## Nmda1 – GH12715p in Drosophila melanogaster

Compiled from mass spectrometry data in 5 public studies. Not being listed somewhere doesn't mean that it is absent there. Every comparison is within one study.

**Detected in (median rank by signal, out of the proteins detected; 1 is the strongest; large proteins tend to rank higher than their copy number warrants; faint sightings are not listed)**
S2R+ cells | #1400 of 4200 (1 study)

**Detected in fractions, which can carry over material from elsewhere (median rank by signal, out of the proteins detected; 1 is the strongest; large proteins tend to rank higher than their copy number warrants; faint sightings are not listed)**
L2-4 cells, membranes | #620 of 3900 (1 study)
L2-4 cells, final pellet | #780 of 3300 (1 study)
S2 cells, lipid droplets | #1200 of 4100 (1 study)

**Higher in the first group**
salm knockdown vs wild type — indirect flight muscles of adult Drosophila melanogaster — 2.7× (n=2)

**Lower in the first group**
P. entomophila infection (16 h) vs uninfected — dissected guts of adult female Drosophila melanogaster — 3× (n=5)